**Sarm1 NAD(+) hydrolase SARM1, Mus musculus [Q6PDS3]**

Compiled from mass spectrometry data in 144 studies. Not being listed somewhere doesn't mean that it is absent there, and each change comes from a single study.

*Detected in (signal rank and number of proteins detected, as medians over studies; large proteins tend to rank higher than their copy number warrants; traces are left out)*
- cortical neurons (Mus musculus with West Nile virus)	no. 910 of 4800 (1 study)
- hippocampal neurons	no. 1200 of 7300 (2 studies, 880 to 1500)
- primary neurons	no. 1400 of 9200 (1 study)
- cortical neurons	no. 1200 of 4900 (9 studies, middle half 1000 to 1500)
- neural retina	no. 1400 of 6200 (2 studies, 1300 to 1500)
- midbrain	no. 1300 of 5100 (1 study)
- embryo head	no. 1500 of 7400 (1 study)
- mixed forebrain culture	no. 1100 of 3300 (1 study)
- cultured hippocampal neurons	no. 1200 of 4400 (1 study)
- retina	no. 1100 of 3100 (13 studies, middle half 710 to 1400)
- thalamus	no. 2100 of 8800 (1 study)
- embryonic cerebral cortex	no. 1800 of 6200 (2 studies, 1200 to 2300)
- neocortex	no. 1600 of 5100 (1 study)
- hippocampus	no. 2100 of 5300 (24 studies, middle half 1800 to 2600)
- inhibitory forebrain neurons	no. 1800 of 3800 (1 study)
- cerebellum	no. 2400 of 6300 (6 studies, 1800 to 3600)
- spinal cord stem cell cultures	no. 2100 of 4900 (1 study)
- cortex	no. 2300 of 5400 (2 studies, 1600 to 2900)
- dentate gyrus	no. 2100 of 4700 (1 study)
- nucleus accumbens	no. 2300 of 5400 (1 study)
- dorsal root ganglion	no. 2800 of 7900 (3 studies, 2100 to 3100)
- brain	no. 2400 of 5800 (32 studies, middle half 1600 to 3200)
- prefrontal cortex	no. 2400 of 5600 (4 studies, 2000 to 3400)
- cerebral cortex	no. 2600 of 6300 (11 studies, middle half 1900 to 2700)
- hypothalamus	no. 2600 of 6300 (5 studies, 2200 to 4000)
- lung tumor	no. 2200 of 4400 (1 study)
- neural stem cells	no. 2700 of 6200 (2 studies, 2300 to 3200)
- striatum	no. 2800 of 6100 (6 studies, 1300 to 4700)
- cortico-hippocampal neurons	no. 2200 of 3800 (1 study)
- cortical cultures	no. 2300 of 4200 (1 study)
- frontal cortex	no. 2700 of 5400 (2 studies, 1500 to 3900)
- forebrain excitatory neurons	no. 2500 of 4700 (1 study)
- olfactory bulb	no. 2300 of 3600 (3 studies, 1200 to 3600)
- sciatic nerve	no. 3200 of 7000 (3 studies, 2500 to 3900)
- cortical cultures (Mus musculus with Human alphaherpesvirus 1)	no. 2500 of 4100 (1 study)
- hippocampal CA pyramidal cell layer	no. 2400 of 3800 (1 study)
- pancreatic islets	no. 3400 of 7200 (4 studies, 2600 to 3500)
- MIN6 cells	no. 4000 of 8300 (1 study)
- liver	no. 3800 of 7200 (2 studies, 2500 to 5000)
- brainstem	no. 3100 of 5000 (2 studies, 2200 to 4100)
- kidney	no. 5000 of 11000 (1 study)
- embryonic fibroblasts	no. 5200 of 8800 (1 study)

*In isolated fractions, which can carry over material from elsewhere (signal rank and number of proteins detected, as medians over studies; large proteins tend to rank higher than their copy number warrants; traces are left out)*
- retina photoreceptor segments, photoreceptor segments	no. 500 of 3000 (1 study)
- retina, membranes	no. 740 of 4200 (1 study)
- hippocampus, synaptosomes	no. 970 of 4800 (1 study)
- cerebral cortex, synaptoneurosomes	no. 1500 of 8600 (1 study)
- cerebral cortex, synaptosomes	no. 1100 of 4800 (1 study)
- cortical neuron neurites, neurites	no. 1200 of 4500 (1 study)
- cortical neuron soma, soma	no. 1400 of 5800 (1 study)

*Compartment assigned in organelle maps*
- mitochondrion	cortical neurons

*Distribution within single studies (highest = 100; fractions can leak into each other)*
- brain 100, kidney 35, liver 34
- sciatic nerve 100, dorsal root ganglion 85, dorsal spinal cord 70
- fractions of neural stem cells: whole 100, cytosol 99, nucleus 46

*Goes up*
- E15.5 vs E14, in neocortex lysate of CD-1 mice: 2x (n=3)

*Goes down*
- Myc knockout vs control, in splenic follicular B cells from mice, sorted and activated in culture with anti-IgM and IL-4 for 24 h: quantified only in Control (n=3)
- 4 weeks vs 1 week of age, in brain of C57BL/6J mice: 2x (n=9)

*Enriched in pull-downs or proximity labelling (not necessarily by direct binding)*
- anti-Gαo immunoprecipitate (GDP-treated lysate) vs control IgG immunoprecipitate, in immunoprecipitates from adult mouse brain lysates: quantified only in Gαo GDP (n=3)
- anti-Gαo immunoprecipitate (GTPγS-treated lysate) vs control IgG immunoprecipitate, in immunoprecipitates from adult mouse brain lysates: quantified only in Gαo GTPγS (n=3)

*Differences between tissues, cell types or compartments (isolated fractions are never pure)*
- brain capillary fraction vs whole brain lysate, in Mus musculus: 4.2x lower (n=4)
- kidney vs brain, in Mus musculus: 2.9x lower (n=2)
- liver vs brain, in Mus musculus: 3x lower (n=2)
- nucleus vs whole cell input, in mouse neural stem cells: 2.2x lower (n=4)
- nucleus vs cytosol, in mouse neural stem cells: 2.2x lower (n=4)
- outer nuclear layer vs photoreceptor segments, in control mice, in Mus musculus: 3.4x lower (n=6)